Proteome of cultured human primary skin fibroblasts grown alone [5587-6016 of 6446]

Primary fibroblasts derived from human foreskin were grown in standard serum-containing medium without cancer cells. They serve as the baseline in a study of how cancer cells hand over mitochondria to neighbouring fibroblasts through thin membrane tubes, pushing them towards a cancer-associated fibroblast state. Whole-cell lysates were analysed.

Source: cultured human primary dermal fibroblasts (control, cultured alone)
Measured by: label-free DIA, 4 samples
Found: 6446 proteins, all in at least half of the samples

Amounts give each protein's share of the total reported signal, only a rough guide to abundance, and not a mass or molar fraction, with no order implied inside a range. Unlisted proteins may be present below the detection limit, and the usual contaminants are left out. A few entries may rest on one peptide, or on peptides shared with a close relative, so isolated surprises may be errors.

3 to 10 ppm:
symbol	protein_name
ABCA1	Phospholipid-transporting ATPase ABCA1
ABL2	Tyrosine-protein kinase ABL2
ABLIM1	Actin-binding LIM protein 1
ABRAXAS1	BRCA1-A complex subunit Abraxas 1
ACOT11	Acyl-coenzyme A thioesterase 11
ACP3	Prostatic acid phosphatase
ADAM19	Disintegrin and metalloproteinase domain-containing protein 19
AGPAT4	1-acyl-sn-glycerol-3-phosphate acyltransferase delta
AHCYL2	Adenosylhomocysteinase 3
AHR	Aryl hydrocarbon receptor
ALDH1L1	Cytosolic 10-formyltetrahydrofolate dehydrogenase
ALKBH6	Probable RNA/DNA demethylase ALKBH6
AMZ2	Archaemetzincin-2
ANAPC4	Anaphase-promoting complex subunit 4
ANGEL2	Protein angel homolog 2
AOX1	Aldehyde oxidase
AP1G2	AP-1 complex subunit gamma-like 2
AP4B1	AP-4 complex subunit beta-1
AP4M1	AP-4 complex subunit mu-1
AP5B1	AP-5 complex subunit beta-1
APBB1IP	Amyloid beta A4 precursor protein-binding family B member 1-interacting protein
APC	Adenomatous polyposis coli protein
ARGLU1	Arginine and glutamate-rich protein 1
ARHGAP21	Rho GTPase-activating protein 21
ARHGAP24	Rho GTPase-activating protein 24
ARHGAP5	Rho GTPase-activating protein 5
ARHGEF18	Rho guanine nucleotide exchange factor 18
ARL6	ADP-ribosylation factor-like protein 6
ARMCX6	Protein ARMCX6
ASB6	Ankyrin repeat and SOCS box protein 6
ASCC1	Activating signal cointegrator 1 complex subunit 1
ASXL3	Putative Polycomb group protein ASXL3
ATAD2	ATPase family AAA domain-containing protein 2
ATE1	Arginyl-tRNA--protein transferase 1
ATF2	Cyclic AMP-dependent transcription factor ATF-2
ATF7IP	Activating transcription factor 7-interacting protein 1
ATP5IF1	ATPase inhibitor, mitochondrial
ATP7A	Copper-transporting ATPase 1
ATXN1L	Ataxin-1-like
ATXN7L3	Ataxin-7-like protein 3
AVEN	Cell death regulator Aven
BAD	Bcl2-associated agonist of cell death
BAK1	Bcl-2 homologous antagonist/killer
BANP	Protein BANP
BAZ1A	Bromodomain adjacent to zinc finger domain protein 1A
BAZ2A	Bromodomain adjacent to zinc finger domain protein 2A
BCAR3	Breast cancer anti-estrogen resistance protein 3
BIN3	Bridging integrator 3
BMPER	BMP-binding endothelial regulator protein
BPTF	Nucleosome-remodeling factor subunit BPTF
BTBD9	BTB/POZ domain-containing protein 9
BUB1	Mitotic checkpoint serine/threonine-protein kinase BUB1
C5orf24	UPF0461 protein C5orf24
C6orf89	Bombesin receptor-activated protein C6orf89
C9orf50	Uncharacterized protein C9orf50
CACUL1	CDK2-associated and cullin domain-containing protein 1
CAPN15	Calpain-15
CARMIL1	F-actin-uncapping protein LRRC16A
CBX8	Chromobox protein homolog 8
CCDC12	Coiled-coil domain-containing protein 12
CCDC127	Coiled-coil domain-containing protein 127
CCDC8	Coiled-coil domain-containing protein 8
CCDC92	Coiled-coil domain-containing protein 92
CCL15	C-C motif chemokine 15
CCM2	Cerebral cavernous malformations 2 protein
CCN2	CCN family member 2
CCNT1	Cyclin-T1
CD99	CD99 antigen
CDAN1	Codanin-1
CDC20	Cell division cycle protein 20 homolog
CDCA5	Sororin
CDH13	Cadherin-13
CDK12	Cyclin-dependent kinase 12
CDK14	Cyclin-dependent kinase 14
CEP131	Centrosomal protein of 131 kDa
CHAF1A	Chromatin assembly factor 1 subunit A
CHD1	Chromodomain-helicase-DNA-binding protein 1
CHD7	Chromodomain-helicase-DNA-binding protein 7
CHPF	Chondroitin sulfate synthase 2
CHTF18	Chromosome transmission fidelity protein 18 homolog
CIZ1	Cip1-interacting zinc finger protein
CLASRP	CLK4-associating serine/arginine rich protein
CLIP3	CAP-Gly domain-containing linker protein 3
CLU	Clusterin
CNNM3	Metal transporter CNNM3
CNST	Consortin
COA5	Cytochrome c oxidase assembly factor 5
COA6	Cytochrome c oxidase assembly factor 6 homolog
COA7	Cytochrome c oxidase assembly factor 7
COBLL1	Cordon-bleu protein-like 1
COL5A3	Collagen alpha-3(V) chain
COQ10B	Coenzyme Q-binding protein COQ10 homolog B, mitochondrial
COX6A1	Cytochrome c oxidase subunit 6A1, mitochondrial
CPAP	Centrosomal P4.1-associated protein
CROT	Peroxisomal carnitine O-octanoyltransferase
CST8	Cystatin-8
CTU1	Cytoplasmic tRNA 2-thiolation protein 1
CXXC1	CXXC-type zinc finger protein 1
DAAM2	Disheveled-associated activator of morphogenesis 2
DCAF6	DDB1- and CUL4-associated factor 6
DCP1A	mRNA-decapping enzyme 1A
DENND3	DENN domain-containing protein 3
DENND5A	DENN domain-containing protein 5A
DHRS3	Short-chain dehydrogenase/reductase 3
DIAPH3	Protein diaphanous homolog 3
DMWD	Dystrophia myotonica WD repeat-containing protein
DNAJB5	DnaJ homolog subfamily B member 5
DOP1A	Protein DOP1A
DPY19L3	Protein C-mannosyl-transferase DPY19L3
DSN1	Kinetochore-associated protein DSN1 homolog
DUSP14	Dual specificity protein phosphatase 14
DYNC2H1	Cytoplasmic dynein 2 heavy chain 1
EIF4ENIF1	Eukaryotic translation initiation factor 4E transporter
ELP4	Elongator complex protein 4
ENSEMBL:ENSBTAP00000006074	(Bos taurus) 81 kDa protein
ENSEMBL:ENSBTAP00000018229	(Bos taurus) 54 kDa protein
EPB41L4B/EPB41L5	Band 4.1-like protein 4B
ERAL1	GTPase Era, mitochondrial
ERF	ETS domain-containing transcription factor ERF
ETV6	Transcription factor ETV6
EVI5L	EVI5-like protein
F13A1	Coagulation factor XIII A chain
FAT1	Protocadherin Fat 1
FBXO38	F-box only protein 38
FBXO6	F-box only protein 6
FEM1B	Protein fem-1 homolog B
FER	Tyrosine-protein kinase Fer
FERMT1	Fermitin family homolog 1
FNBP1	Formin-binding protein 1
FOSL1	Fos-related antigen 1
FOXO3	Forkhead box protein O3
FRMD4A	FERM domain-containing protein 4A
FSHR	Follicle-stimulating hormone receptor
FURIN	Furin
GALNT10	Polypeptide N-acetylgalactosaminyltransferase 10
GCKR	Glucokinase regulatory protein
GEMIN6	Gem-associated protein 6
GLA	Alpha-galactosidase A
GPT2	Alanine aminotransferase 2
GRK6	G protein-coupled receptor kinase 6
GRM6	Metabotropic glutamate receptor 6
H2AC20/H2AC18	Histone H2A type 2-C
HACE1	E3 ubiquitin-protein ligase HACE1
HBP1	HMG box-containing protein 1
HCLS1	Hematopoietic lineage cell-specific protein
HEATR5A	HEAT repeat-containing protein 5A
HERC1	Probable E3 ubiquitin-protein ligase HERC1
HINT3	Adenosine 5'-monophosphoramidase HINT3
HLTF	Helicase-like transcription factor
HMCES	Abasic site processing protein HMCES
HMGN1	Non-histone chromosomal protein HMG-14
HMGXB4	HMG domain-containing protein 4
HOXA11	Homeobox protein Hox-A11
IFRD1	Interferon-related developmental regulator 1
IFT122	Intraflagellar transport protein 122 homolog
IKBKB	Inhibitor of nuclear factor kappa-B kinase subunit beta
INHBA	Inhibin beta A chain
INO80B	INO80 complex subunit B
INPP5F	Phosphatidylinositide phosphatase SAC2
INSR	Insulin receptor
INTS2	Integrator complex subunit 2
ISG20	Interferon-stimulated gene 20 kDa protein
ITGBL1	Integrin beta-like protein 1
ITPK1	Inositol-tetrakisphosphate 1-kinase
ITSN2	Intersectin-2
KANK1	KN motif and ankyrin repeat domain-containing protein 1
KATNB1	Katanin p80 WD40 repeat-containing subunit B1
KCTD18	BTB/POZ domain-containing protein KCTD18
KCTD5	BTB/POZ domain-containing protein KCTD5
KIDINS220	Kinase D-interacting substrate of 220 kDa
KIF13B	Kinesin-like protein KIF13B
KIF20A	Kinesin-like protein KIF20A
KIF3A	Kinesin-like protein KIF3A
KIF3B	Kinesin-like protein KIF3B
KIF7	Kinesin-like protein KIF7
KIFAP3	Kinesin-associated protein 3
KIFC1	Kinesin-like protein KIFC1
KIN	DNA/RNA-binding protein KIN17
KLF13	Krueppel-like factor 13
L2HGDH	L-2-hydroxyglutarate dehydrogenase, mitochondrial
LACC1	Purine nucleoside phosphorylase LACC1
LAMTOR5	Ragulator complex protein LAMTOR5
LCP1	Plastin-2
LEPROT	Leptin receptor gene-related protein
LEPROTL1	Leptin receptor overlapping transcript-like 1
LHFPL6	LHFPL tetraspan subfamily member 6 protein
LRCH4	Leucine-rich repeat and calponin homology domain-containing protein 4
LRP12	Low-density lipoprotein receptor-related protein 12
LRRC8D	Volume-regulated anion channel subunit LRRC8D
LTBP2	Latent-transforming growth factor beta-binding protein 2
LYRM7	Complex III assembly factor LYRM7
LYZ	Lysozyme C
MACO1	Macoilin
MAF1	Repressor of RNA polymerase III transcription MAF1 homolog
MAN2C1	Alpha-mannosidase 2C1
MAP2K5	Dual specificity mitogen-activated protein kinase kinase 5
MAP2K7	Dual specificity mitogen-activated protein kinase kinase 7
MAP3K7	Mitogen-activated protein kinase kinase kinase 7
MAP4K3	Mitogen-activated protein kinase kinase kinase kinase 3
MAPKBP1	Mitogen-activated protein kinase-binding protein 1
MARCHF6	E3 ubiquitin-protein ligase MARCHF6
MAU2	MAU2 chromatid cohesion factor homolog
MBLAC2	Acyl-coenzyme A thioesterase MBLAC2
MCUR1	Mitochondrial calcium uniporter regulator 1
MDN1	Midasin
MED12	Mediator of RNA polymerase II transcription subunit 12
MEGF6	Multiple epidermal growth factor-like domains protein 6
METTL16	RNA N(6)-adenosine-methyltransferase METTL16
MICALL2	MICAL-like protein 2
MIDEAS	Mitotic deacetylase-associated SANT domain protein
MIPEP	Mitochondrial intermediate peptidase
MITF	Microphthalmia-associated transcription factor
MKLN1	Muskelin
MLPH	Melanophilin
MOSPD1	Motile sperm domain-containing protein 1
MRM1	rRNA methyltransferase 1, mitochondrial
MRPL12	Large ribosomal subunit protein bL12m
MRTFA	Myocardin-related transcription factor A
MRTFB	Myocardin-related transcription factor B
MT-CO3	Cytochrome c oxidase subunit 3
MT1X	Metallothionein-1X
MTCL2	Microtubule cross-linking factor 2
MTFMT	Methionyl-tRNA formyltransferase, mitochondrial
MTG2	Mitochondrial ribosome-associated GTPase 2
MTIF3	Translation initiation factor IF-3, mitochondrial
MTMR12	Myotubularin-related protein 12
MYO9A	Unconventional myosin-IXa
N4BP1	NEDD4-binding protein 1
NABP2	SOSS complex subunit B1
NAF1	H/ACA ribonucleoprotein complex non-core subunit NAF1
NAGPA	N-acetylglucosamine-1-phosphodiester alpha-N-acetylglucosaminidase
NCKIPSD	NCK-interacting protein with SH3 domain
NDUFAF3	NADH dehydrogenase [ubiquinone] 1 alpha subcomplex assembly factor 3
NEK6	Serine/threonine-protein kinase Nek6
NFU1	NFU1 iron-sulfur cluster scaffold homolog, mitochondrial
NFYA	Nuclear transcription factor Y subunit alpha
NHEJ1	Non-homologous end-joining factor 1
NHSL3	NHS-like protein 3
NOL12	Nucleolar protein 12
NOM1	Nucleolar MIF4G domain-containing protein 1
NOMO1	BOS complex subunit NOMO1
NR2C2AP	Nuclear receptor 2C2-associated protein
NRBF2	Nuclear receptor-binding factor 2
NSMCE2	E3 SUMO-protein ligase NSE2
NUDT19	Acyl-coenzyme A diphosphatase NUDT19
NUF2	Kinetochore protein Nuf2
NUSAP1	Nucleolar and spindle-associated protein 1
NUTM2B/NUTM2E/NUTM2D/…	NUT family member 2B
ODF2	Outer dense fiber protein 2
OGFOD1	Prolyl 3-hydroxylase OGFOD1
OGN	Mimecan
ORMDL3	ORM1-like protein 3
OSBPL2	Oxysterol-binding protein-related protein 2
OSGEPL1	tRNA N6-adenosine threonylcarbamoyltransferase, mitochondrial
OTUD6B	Deubiquitinase OTUD6B
OTUD7A	OTU domain-containing protein 7A
PAG1	Phosphoprotein associated with glycosphingolipid-enriched microdomains 1
PARD3B	Partitioning defective 3 homolog B
PAXBP1	PAX3- and PAX7-binding protein 1
PCDH18	Protocadherin-18
PCGF2	Polycomb group RING finger protein 2
PCNX3	Pecanex-like protein 3
PDZD8	PDZ domain-containing protein 8
PFKFB3	6-phosphofructo-2-kinase/fructose-2,6-bisphosphatase 3
PFN3	Profilin-3
PHACTR4	Phosphatase and actin regulator 4
PHC3	Polyhomeotic-like protein 3
PHF8	Histone lysine demethylase PHF8
PHLDA2	Pleckstrin homology-like domain family A member 2
PHLDA3	Pleckstrin homology-like domain family A member 3
PIH1D1	PIH1 domain-containing protein 1
PIK3CD	Phosphatidylinositol 4,5-bisphosphate 3-kinase catalytic subunit delta isoform
PJA2	E3 ubiquitin-protein ligase Praja-2
PKMYT1	Membrane-associated tyrosine- and threonine-specific cdc2-inhibitory kinase
PLAT	Tissue-type plasminogen activator
PLEKHA1	Pleckstrin homology domain-containing family A member 1
PLEKHA4	Pleckstrin homology domain-containing family A member 4
PLK1	Serine/threonine-protein kinase PLK1
PLPP6	Polyisoprenoid diphosphate/phosphate phosphohydrolase PLPP6
PLXNB1	Plexin-B1
POLE3	DNA polymerase epsilon subunit 3
POLI	DNA polymerase iota
POLR2L	DNA-directed RNA polymerases I, II, and III subunit RPABC5
POMT1	Protein O-mannosyl-transferase 1
PPFIBP2	Liprin-beta-2
PPP1R3D	Protein phosphatase 1 regulatory subunit 3D
PPP2R3A	Serine/threonine-protein phosphatase 2A regulatory subunit B'' subunit alpha
PPP4R3B	Serine/threonine-protein phosphatase 4 regulatory subunit 3B
PRICKLE2	Prickle-like protein 2
PSME3IP1	PSME3-interacting protein
PTDSS2	Phosphatidylserine synthase 2
PTMA	Prothymosin alpha
PTP4A1	Protein tyrosine phosphatase type IVA 1
RABEP1	Rab GTPase-binding effector protein 1
RABGGTB	Geranylgeranyl transferase type-2 subunit beta
RAI1	Retinoic acid-induced protein 1
RAPH1	Ras-associated and pleckstrin homology domains-containing protein 1
RASA4B/RASA4	Ras GTPase-activating protein 4B
RB1CC1	RB1-inducible coiled-coil protein 1
RBBP6	E3 ubiquitin-protein ligase RBBP6
RBCK1	RanBP-type and C3HC4-type zinc finger-containing protein 1
RBM15B	Putative RNA-binding protein 15B
RBM45	RNA-binding protein 45
RBMX2	RNA-binding motif protein, X-linked 2
RCBTB1	RCC1 and BTB domain-containing protein 1
RECQL5	ATP-dependent DNA helicase Q5
RIN3	Ras and Rab interactor 3
RIOX1	Ribosomal oxygenase 1
RIOX2	Ribosomal oxygenase 2
RNASEL	2-5A-dependent ribonuclease
RNASET2	Ribonuclease T2
RNF170	E3 ubiquitin-protein ligase RNF170
RPL36AL	Ribosomal protein eL42-like
RPS27	Small ribosomal subunit protein eS27
RPUSD3	Mitochondrial mRNA pseudouridine synthase RPUSD3
RRAD	GTP-binding protein RAD
RSF1	Remodeling and spacing factor 1
RSRC2	Arginine/serine-rich coiled-coil protein 2
RTP4	Receptor-transporting protein 4
S1PR2	Sphingosine 1-phosphate receptor 2
SAP30	Histone deacetylase complex subunit SAP30
SARAF	Store-operated calcium entry-associated regulatory factor
SARM1	NAD(+) hydrolase SARM1
SCAF1	Splicing factor, arginine/serine-rich 19
SCARF2	Scavenger receptor class F member 2
SEC11C	Signal peptidase complex catalytic subunit SEC11C
SETD1A	Histone-lysine N-methyltransferase SETD1A
SETX	Probable helicase senataxin
SH3BP5L	SH3 domain-binding protein 5-like
SIAE	Sialate O-acetylesterase
SIN3B	Paired amphipathic helix protein Sin3b
SLC12A7	Solute carrier family 12 member 7
SLC20A1	Sodium-dependent phosphate transporter 1
SLC25A16	Solute carrier family 25 member 16
SLC26A11	Sodium-independent sulfate anion transporter
SLC29A3	Equilibrative nucleoside transporter 3
SLC34A2	Sodium-dependent phosphate transport protein 2B
SLC41A3	Solute carrier family 41 member 3
SLC46A1	Proton-coupled folate transporter
SLC46A3	Lysosomal proton-coupled steroid conjugate and bile acid symporter SLC46A3
SLC7A8	Large neutral amino acids transporter small subunit 2
SLC9A7	Sodium/hydrogen exchanger 7
SMC5	Structural maintenance of chromosomes protein 5
SMDT1	Essential MCU regulator, mitochondrial
SMG6	Telomerase-binding protein EST1A
SOS1	Son of sevenless homolog 1
SP1	Transcription factor Sp1
SP2	Transcription factor Sp2
SP3	Transcription factor Sp3
SPECC1	Cytospin-B
SPTY2D1	Protein SPT2 homolog
SRD5A3	Polyprenal reductase
SREBF1	Sterol regulatory element-binding protein 1
SSPN	Sarcospan
ST3GAL1	CMP-N-acetylneuraminate-beta-galactosamide-alpha-2,3-sialyltransferase 1
STAG1	Cohesin subunit SA-1
SUOX	Sulfite oxidase, mitochondrial
SUZ12	Polycomb protein SUZ12
SYAP1	Synapse-associated protein 1
TAB2	TGF-beta-activated kinase 1 and MAP3K7-binding protein 2
TACC3	Transforming acidic coiled-coil-containing protein 3
TAF6	Transcription initiation factor TFIID subunit 6
TAF7	Transcription initiation factor TFIID subunit 7
TANGO6	Transport and Golgi organization protein 6 homolog
TASOR2	Protein TASOR 2
TBC1D7	TBC1 domain family member 7
TDP1	Tyrosyl-DNA phosphodiesterase 1
TECPR1	Tectonin beta-propeller repeat-containing protein 1
TERF2	Telomeric repeat-binding factor 2
TFB2M	Dimethyladenosine transferase 2, mitochondrial
TGFB2	Transforming growth factor beta-2 proprotein
TLK1	Serine/threonine-protein kinase tousled-like 1
TLR3	Toll-like receptor 3
TMEM161A	Transmembrane protein 161A
TMEM201	Transmembrane protein 201
TMEM254	Transmembrane protein 254
TMEM39B	Transmembrane protein 39B
TMEM50B	Transmembrane protein 50B
TMEM62	Transmembrane protein 62
TMPPE	Transmembrane protein with metallophosphoesterase domain
TOP3A	DNA topoisomerase 3-alpha
TPM2	Tropomyosin beta chain
TRAF1	TNF receptor-associated factor 1
TREMBL:Q2KJC7Q8HZM3	(Bos taurus) Periostin, osteoblast specific factor
TRIM45	E3 ubiquitin-protein ligase TRIM45
TSEN15	tRNA-splicing endonuclease subunit Sen15
TSPAN10	Tetraspanin-10
TSPAN9	Tetraspanin-9
TSSC4	U5 small nuclear ribonucleoprotein TSSC4
TTC12	Tetratricopeptide repeat protein 12
TTC39B	Tetratricopeptide repeat protein 39B
TTC4	Tetratricopeptide repeat protein 4
TUBGCP6	Gamma-tubulin complex component 6
TXNDC11	Thioredoxin domain-containing protein 11
TXNIP	Thioredoxin-interacting protein
TYW1	S-adenosyl-L-methionine-dependent tRNA 4-demethylwyosine synthase TYW1
UBE3B	Ubiquitin-protein ligase E3B
UBQLN2	Ubiquilin-2
UCKL1	Uridine-cytidine kinase-like 1
UPF3B	Regulator of nonsense transcripts 3B
USP28	Ubiquitin carboxyl-terminal hydrolase 28
USP33	Ubiquitin carboxyl-terminal hydrolase 33
VWA5A	von Willebrand factor A domain-containing protein 5A
WAC	WW domain-containing adapter protein with coiled-coil
WDR19	WD repeat-containing protein 19
WDR37	WD repeat-containing protein 37
WDR81	WD repeat-containing protein 81
WWC2	Protein WWC2
YBEY	Endoribonuclease YbeY
ZBTB7A	Zinc finger and BTB domain-containing protein 7A
ZCCHC3	Zinc finger CCHC domain-containing protein 3
ZDHHC14	Palmitoyltransferase ZDHHC14
ZDHHC18	Palmitoyltransferase ZDHHC18
ZDHHC7	Palmitoyltransferase ZDHHC7
ZEB2	Zinc finger E-box-binding homeobox 2
ZFAND6	AN1-type zinc finger protein 6
ZMAT3	Zinc finger matrin-type protein 3
ZMIZ1	Zinc finger MIZ domain-containing protein 1
ZNF280C	Zinc finger protein 280C
ZNF281	Zinc finger protein 281
ZNF318	Zinc finger protein 318
ZNF579	Zinc finger protein 579
ZNF580	Zinc finger protein 580
ZNF592	Zinc finger protein 592
ZNF618	Zinc finger protein 618
ZNF687	Zinc finger protein 687
ZNF85	Zinc finger protein 85
ZNHIT6	Box C/D snoRNA protein 1
ZSWIM8	Zinc finger SWIM domain-containing protein 8
ZYG11B	Protein zyg-11 homolog B